**CRYBA2 (Beta-crystallin A2) in Bos taurus**

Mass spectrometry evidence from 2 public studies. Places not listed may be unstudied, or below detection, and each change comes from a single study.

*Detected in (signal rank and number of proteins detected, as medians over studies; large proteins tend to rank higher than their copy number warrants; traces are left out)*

• vitreous humor [#230 of 1200 (1 study)]

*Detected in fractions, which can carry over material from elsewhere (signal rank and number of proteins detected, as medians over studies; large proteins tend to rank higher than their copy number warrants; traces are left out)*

• lens cortex, soluble fraction [#8 of 710 (1 study)]
• lens cortex, insoluble fraction [#41 of 1200 (1 study)]

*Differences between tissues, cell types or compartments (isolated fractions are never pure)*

• outer cortex region 1 vs outer cortex region 2, in soluble fraction of lens cortex fiber cells from bovine lenses: 1.6-fold lower (n=4)